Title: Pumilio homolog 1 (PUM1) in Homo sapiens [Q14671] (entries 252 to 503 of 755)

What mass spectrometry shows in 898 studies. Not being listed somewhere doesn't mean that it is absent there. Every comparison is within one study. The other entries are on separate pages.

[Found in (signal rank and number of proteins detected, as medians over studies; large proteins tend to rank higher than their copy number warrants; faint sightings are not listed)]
  DU145 cells — #2300 of 6200 (2 studies, 2200 to 2300)
  U937 cells — #2100 of 5400 (6 studies, 1700 to 2800)
  PSN1 cells — #2700 of 8900 (1 study)
  OCI-AML3 cells — #1900 of 4300 (3 studies, 1800 to 2600)
  SET-2 cells — #2200 of 5900 (1 study)
  prostate cancer cells — #2400 of 7100 (3 studies, 1200 to 3200)
  U2OS cells — #2200 of 5900 (16 studies, middle half 1900 to 2900)
  N/TERT-1 keratinocytes — #2400 of 6900 (1 study)
  T24 cells — #2600 of 7700 (2 studies, 2500 to 2600)
  AC16 cells — #2300 of 6500 (2 studies, 1900 to 2800)
  HFF-1 cells (Homo sapiens with Human betaherpesvirus 5) — #2100 of 5100 (1 study)
  Huh7 cells (Homo sapiens with Severe acute respiratory syndrome coronavirus 2) — #2200 of 5900 (2 studies, 1800 to 2700)
  KG-1a cells — #2300 of 6000 (1 study)
  HEK293A cells — #1900 of 4400 (1 study)
  N/TERT keratinocytes — #2000 of 4700 (1 study)
  brain endothelial cells — #2700 of 8500 (1 study)
  KURAMOCHI cells — #2100 of 5100 (1 study)
  LNCaP cells — #2300 of 6100 (6 studies, 1800 to 3000)
  HPAC cells — #2300 of 6100 (1 study)
  ME-1 cells — #2200 of 5800 (1 study)
  white matter — #2500 of 6900 (1 study)
  urothelial tumoroids — #1800 of 3800 (1 study)
  SK-N-BE(2)-C cells — #2000 of 4700 (1 study)
  OVSAHO cells — #2100 of 5000 (1 study)
  MCF-7 cells — #2400 of 6600 (19 studies, middle half 2100 to 2700)
  colon — #2000 of 4800 (3 studies, 2000 to 4500)
  IGROV1 cells — #2100 of 5200 (1 study)
  colon cancer cells — #2300 of 6100 (1 study)
  HaCaT cells (Homo sapiens with Human alphaherpesvirus 1) — #2300 of 5800 (1 study)
  LUHMES cells — #2000 of 4700 (2 studies, 1800 to 2300)
  MOLM-13 cells — #2100 of 4800 (4 studies, 1200 to 3000)
  ALL-SIL cells — #1700 of 3300 (1 study)
  RPE1 cells — #2100 of 5100 (2 studies, 1400 to 2800)
  AsPC-1 cells — #2200 of 5300 (2 studies, 2100 to 2300)
  bronchial epithelial cells (Homo sapiens with Severe acute respiratory syndrome-related coronavirus) — #2200 of 5400 (1 study)
  Calu-3 cells (Homo sapiens with Severe acute respiratory syndrome coronavirus 2) — #2600 of 7400 (4 studies, 1400 to 3700)
  OCI-AML5 cells — #2300 of 5900 (1 study)
  pancreatic cancer cells — #2500 of 7000 (2 studies, 1800 to 3300)
  KMS-34 cells — #2100 of 4700 (1 study)
  brain organoids (Homo sapiens with Oropouche virus) — #2200 of 5200 (1 study)
  HK-2 cells (Homo sapiens with Severe acute respiratory syndrome coronavirus 2) — #2000 of 4300 (1 study)
  urothelial tumor cells — #1800 of 3700 (1 study)
  SK-MEL-239 cells — #2100 of 4700 (1 study)
  3D bone model — #1800 of 3300 (1 study)
  aortic endothelial cells — #2800 of 8600 (1 study)
  P12-ICHIKAWA cells — #1800 of 3300 (1 study)
  granulosa cells — #2300 of 5700 (1 study)
  bronchial epithelial cells — #2300 of 5500 (1 study)
  low-grade serous ovarian carcinoma cell lines — #2300 of 5500 (1 study)
  Hs 578T cells — #2300 of 5600 (2 studies, 1900 to 2700)
  mesangial cells — #2500 of 6800 (1 study)
  MKL-1 cells (Homo sapiens with Merkel cell polyomavirus) — #1900 of 3900 (1 study)
  HK-2 cells — #2100 of 4600 (2 studies, 1400 to 2800)
  HepG2 cells — #2400 of 6000 (20 studies, middle half 2000 to 2800)
  Ramos cells — #2300 of 5500 (4 studies, 1900 to 2900)
  PNT1A cells — #2200 of 5300 (1 study)
  THP-1 macrophages (Homo sapiens with Vaccinia virus) — #2600 of 7200 (1 study)
  diffuse intrinsic pontine glioma cells — #1600 of 2600 (1 study)
  intestine — #1600 of 2600 (1 study)
  THP-1 cells — #2300 of 5500 (14 studies, middle half 1900 to 2600)
  DKFZ-BT40 cells — #2300 of 5600 (1 study)
  cholangiocytes — #2700 of 7500 (1 study)
  iPSC-derived cardioids — #2100 of 4600 (1 study)
  endothelial colony forming cells — #2800 of 8300 (1 study)
  DAOY cells — #2400 of 5900 (2 studies, 2300 to 2400)
  RPMI-8226 cells — #2400 of 6200 (2 studies, 1500 to 3400)
  PEO1 cells — #2500 of 6300 (1 study)
  placental villi (Homo sapiens with Zika virus) — #1800 of 3200 (1 study)
  neural stem cells — #2900 of 8400 (2 studies, 2800 to 2900)
  hepatic progenitor cells — #1800 of 3400 (1 study)
  SKM-1 cells — #2400 of 6000 (1 study)
  MEG-01 cells — #2700 of 7300 (2 studies, 2600 to 2800)
  peripheral blood mononuclear cells — #2400 of 5900 (3 studies, 1100 to 3600)
  blastocyst — #2400 of 5800 (1 study)
  MV4-11 cells — #2500 of 6300 (6 studies, 1900 to 3200)
  SK-N-SH cells (Homo sapiens with Severe acute respiratory syndrome coronavirus 2) — #2100 of 4600 (1 study)
  lung endothelial cells — #2900 of 8500 (1 study)
  MKN45 cells — #1600 of 2400 (1 study)
  ML-2 cells — #2400 of 5800 (1 study)
  A549 cells (Homo sapiens with Influenza A virus) — #2700 of 7100 (4 studies, 1700 to 3700)
  WaGa cells (Homo sapiens with Merkel cell polyomavirus) — #2000 of 4200 (1 study)
  vertebra bone marrow — #2300 of 5400 (1 study)
  Ishikawa cells — #2300 of 5400 (2 studies, 2300 to 2400)
  HPB-ALL cells — #1800 of 3200 (1 study)
  Panc-1 cells — #2600 of 6600 (5 studies, 2000 to 3200)
  dermal fibroblasts — #2400 of 5800 (6 studies, 1100 to 5800)
  astrocytes — #2000 of 4000 (3 studies, 1500 to 3700)
  ACH-3P cells — #1600 of 2600 (1 study)
  THP-1 macrophages — #2300 of 5200 (8 studies, middle half 2100 to 2700)
  22Rv1 cells — #2300 of 5200 (7 studies, 1300 to 3700)
  Expi293F cells — #1900 of 3400 (1 study)
  HFF-1 cells — #2400 of 5400 (3 studies, 2000 to 2900)
  BLM cells — #2800 of 7700 (1 study)
  colon goblet cells — #2700 of 6800 (1 study)
  kidney endothelial cells — #3000 of 8500 (1 study)
  blood outgrowth endothelial cells — #3000 of 8300 (1 study)
  MFM223 and MDA-MB-231 cells — #2700 of 6900 (1 study)
  JSQ-3 cells — #1800 of 3300 (1 study)
  frontal lobe — #1800 of 3000 (1 study)
  SU-DIPGXIII cells — #1700 of 2600 (1 study)
  T47D cells — #2500 of 5700 (4 studies, 2000 to 3000)
  SIG-M5 cells — #2500 of 5800 (1 study)
  SUP-T1 cells — #1800 of 3100 (1 study)
  DKFZ-BT66 cells — #2500 of 5700 (1 study)
  CCRF-CEM cells — #2000 of 3600 (1 study)
  endothelial cells — #2200 of 4300 (1 study)
  aortic smooth muscle cells — #2400 of 5300 (1 study)
  liver endothelial cells — #3000 of 8400 (1 study)
  myotubes — #2300 of 4800 (1 study)
  KGN cells — #2000 of 3800 (2 studies, 1700 to 2400)
  MUTZ-3 cells — #2100 of 4200 (1 study)
  Kasumi-1 cells — #2200 of 4500 (3 studies, 2200 to 2500)
  MM.1S cells — #2500 of 5900 (7 studies, 1600 to 3200)
  CaOV3 cells — #2300 of 5000 (1 study)
  ovarian tumor — #2800 of 7300 (3 studies, 1900 to 3000)
  NIH:OVCAR-3 cells — #2300 of 4900 (1 study)
  motor cortex — #1900 of 3000 (1 study)
  H4 cells — #2400 of 5100 (1 study)
  skeletal muscle — #2400 of 5100 (1 study)
  A1847 cells — #2200 of 4400 (1 study)
  ABC-1 cells — #1900 of 3300 (1 study)
  kidney organoids — #2100 of 3800 (2 studies, 1900 to 2300)
  monocytes — #1900 of 3100 (2 studies, 1100 to 2700)
  cardiac endothelial cells — #3100 of 8400 (1 study)
  induced hepatocytes — #2600 of 5900 (1 study)
  RH36 cells — #2200 of 4300 (1 study)
  MRC-5 cells — #2000 of 3500 (1 study)
  PL45 cells — #1700 of 2500 (1 study)
  colorectal cancer organoids — #2700 of 6300 (2 studies, 2000 to 3400)
  enteroids — #2700 of 6300 (1 study)
  KARPAS-45 cells — #2000 of 3400 (1 study)
  TT cells — #3100 of 8100 (1 study)
  BxPC-3 cells — #2000 of 3400 (2 studies)
  Burkitt lymphoma tumor — #2400 of 4900 (1 study)
  placental villi — #1900 of 3200 (1 study)
  HT-1080 cells — #2200 of 4200 (3 studies, 2000 to 2300)
  pericytes (Homo sapiens with Severe acute respiratory syndrome coronavirus 2) — #2800 of 6500 (1 study)
  PeTa cells — #2100 of 3700 (1 study)
  Huh1 cells — #2600 of 5900 (2 studies, 2400 to 2900)
  SW1463 cells — #3200 of 8600 (1 study)
  SQ20B cells — #1900 of 3200 (1 study)
  OCI-AML2 cells — #2500 of 5200 (2 studies, 2200 to 2800)
  MelJuSo cells — #2400 of 5000 (2 studies, 1700 to 3100)
  hepatic stellate cells — #2800 of 6400 (1 study)
  glioblastoma cells — #2800 of 6800 (4 studies, 1800 to 3800)
  peripheral blood leukocytes — #2200 of 4100 (1 study)
  AML blasts — #2600 of 5800 (2 studies, 2200 to 3000)
  brain microvascular endothelial cells — #2400 of 4900 (5 studies, 2200 to 2900)
  A549 cells (Homo sapiens with Human adenovirus C serotype 5) — #2600 of 5600 (1 study)
  HEK293T cells (Homo sapiens with Severe acute respiratory syndrome coronavirus 2) — #2500 of 5200 (1 study)
  TEX cells — #2800 of 6800 (1 study)
  pericytes (Homo sapiens with Human immunodeficiency virus 1 with Severe acute respiratory syndrome coronavirus 2) — #2800 of 6500 (1 study)
  ECRF24 cells — #2000 of 3300 (1 study)
  HUVEC — #2800 of 6500 (5 studies, 1900 to 3800)
  cultured breast cell line — #2900 of 6900 (1 study)
  trophectoderm stem cells — #1900 of 3000 (1 study)
  HMEC-1 cells — #2000 of 3300 (1 study)
  pancreatic islets — #2500 of 5200 (2 studies, 2200 to 2900)
  AML cells — #2700 of 5800 (4 studies, 1700 to 3200)
  breast tumor — #2400 of 4900 (3 studies, 2000 to 2500)
  HFFF-TERT fibroblasts (Homo sapiens with human cytomegalovirus) — #2700 of 5800 (1 study)
  transplanted colon organoids — #2400 of 4700 (1 study)
  adrenal gland — #2900 of 6900 (2 studies, 1900 to 3900)
  iPSC-derived podocytes — #2100 of 3400 (1 study)
  BT-474 cells — #2700 of 5800 (4 studies, 1800 to 3200)
  Caco-2 cells (Homo sapiens with Severe acute respiratory syndrome coronavirus 2) — #2600 of 5200 (3 studies, 2200 to 3800)
  PEER cells — #2100 of 3400 (1 study)
  LOUCY cells — #2200 of 3600 (1 study)
  CD4+ T cells — #3100 of 7700 (2 studies, 2600 to 3700)
  T cells — #2400 of 4400 (5 studies, 830 to 3200)
  BT40 cells — #2400 of 4600 (1 study)
  ES-2 cells — #2500 of 4800 (1 study)
  intestinal epithelial cell monolayers — #2700 of 5500 (1 study)
  intestinal organoid monolayers (Homo sapiens with microbial community) — #2900 of 6300 (1 study)
  CD34+ bone marrow cells — #2300 of 4100 (1 study)
  dental pulp stem cells — #2400 of 4400 (1 study)
  A431/CCKBR cells — #2200 of 3500 (1 study)
  ACHN cells — #2100 of 3400 (1 study)
  naive T cells — #2700 of 5400 (1 study)
  Caki-1 cells — #2100 of 3400 (1 study)
  MOLT-16 cells — #2100 of 3400 (1 study)
  H226 cells — #2100 of 3100 (1 study)
  SK-MEL-147 cells — #3300 of 8000 (1 study)
  AGS cells — #2700 of 5300 (3 studies, 2200 to 3600)
  NCI-H1975 cells — #3300 of 7900 (1 study)
  anterior lens capsule — #2700 of 5500 (1 study)
  2102Ep cells — #2100 of 3200 (1 study)
  NB1 cells — #3400 of 8300 (2 studies, 3100 to 3600)
  IMR-32 cells — #2100 of 3200 (1 study)
  colon mucosa — #2400 of 4200 (1 study)
  HLE-B3 cells — #2500 of 4600 (1 study)
  SCC61 cells — #2100 of 3300 (1 study)
  cardiac organoids — #3000 of 6600 (1 study)
  podocytes — #2000 of 2900 (1 study)
  colorectal adenoma — #3000 of 6300 (2 studies, 2900 to 3000)
  HSB-2 cells — #2200 of 3300 (1 study)
  organotypic epidermis — #3100 of 6700 (1 study)
  metastatic pancreatic ductal adenocarcinoma tumor — #3100 of 7000 (1 study)
  lung — #3300 of 7800 (2 studies, 2700 to 3900)
  pluripotent stem cell-derived neurons — #2400 of 4100 (1 study)
  pericytes — #3100 of 6500 (1 study)
  cervical squamous cell carcinoma cells — #3000 of 6300 (1 study)
  H4 neuroglioma cells — #2200 of 3500 (1 study)
  Flp-In T-REx 293 cells — #3500 of 8300 (1 study)
  WPMY-1 cells — #2100 of 3100 (1 study)
  adipose-derived stem cells — #2100 of 3100 (1 study)
  mammary xenograft tumor (Homo sapiens with Mus musculus) — #3500 of 8100 (1 study)
  SW480 and SW620 cells — #2300 of 3700 (1 study)
  A375R cells — #2900 of 5600 (1 study)
  exocrine pancreas — #3200 of 6700 (1 study)
  UPMM3 cells — #2200 of 3200 (1 study)
  limbal epithelial stem cells — #2500 of 4100 (1 study)
  keratinocytes — #2500 of 4200 (5 studies, 1200 to 3200)
  intermediate monocytes — #2500 of 4100 (1 study)
  CuFi-5 cells — #2400 of 3700 (1 study)
  ERα-CALUX cells — #2700 of 4700 (1 study)
  Panc 10.05 cells — #2900 of 5500 (1 study)
  SiHa cells (Homo sapiens with Human papillomavirus type 16) — #2400 of 3900 (1 study)
  craniopharyngioma — #2300 of 3600 (1 study)
  iPSC-derived cardiomyocytes — #3100 of 6200 (5 studies, 920 to 4100)
  umbilical vein endothelial cells — #3000 of 5900 (3 studies, 3000 to 3700)
  glioma stem cells — #3600 of 8500 (2 studies, 900 to 6400)
  C-28/I2 cells — #2400 of 3800 (1 study)
  Calu-3 cells — #3400 of 7400 (2 studies, 3200 to 3600)
  esophagus — #3000 of 5900 (2 studies, 2900 to 3200)
  imBMEP-A cells — #2300 of 3500 (1 study)
  COR-L24 cells — #3600 of 8500 (1 study)
  OKF6/TERT1 cells — #2600 of 4100 (1 study)
  LGG275 astrocytoma cells — #2900 of 5300 (1 study)
  bone marrow mesenchymal stromal cells — #2800 of 4800 (2 studies, 2600 to 2900)
  peripheral blood leukemia cells — #3000 of 5700 (2 studies, 2700 to 3400)
  breast — #3100 of 5900 (1 study)
  SK-MEL-2 cells — #3600 of 8000 (1 study)
  Caco-2 cells — #3100 of 6000 (4 studies, 2200 to 3700)
  midbrain organoids — #3200 of 6300 (1 study)
  stem cell-derived islets — #2800 of 4700 (1 study)
  cerebral cortex — #3200 of 6200 (2 studies, 2900 to 3400)
  Huh7 xenograft tumor (Homo sapiens with Mus musculus) — #2700 of 4400 (1 study)
  mobilized peripheral blood CD34+ cells — #3700 of 8300 (1 study)
  synovial membrane — #3400 of 7000 (1 study)
  NCI-H2030 cells — #3300 of 6500 (2 studies, 3000 to 3600)
  HepAD38 cells — #2700 of 4400 (1 study)
  pancreatic stellate cells — #2700 of 4200 (1 study)
  telencephalic organoids — #3200 of 5900 (1 study)
  liver metastasis — #3500 of 7000 (1 study)
  leukemic stem/progenitor cells — #3700 of 7800 (1 study)
  A549-ACE2 cells (Homo sapiens with Severe acute respiratory syndrome-related coronavirus) — #3100 of 5700 (1 study)
  NCI-H292 cells — #3200 of 6000 (1 study)
  differentiated neural progenitor cells — #3200 of 5900 (1 study)
  memory T cells — #3100 of 5500 (1 study)
  HMy2.C1R cells — #3700 of 7700 (1 study)
  skin — #3100 of 5200 (3 studies, 2700 to 3500)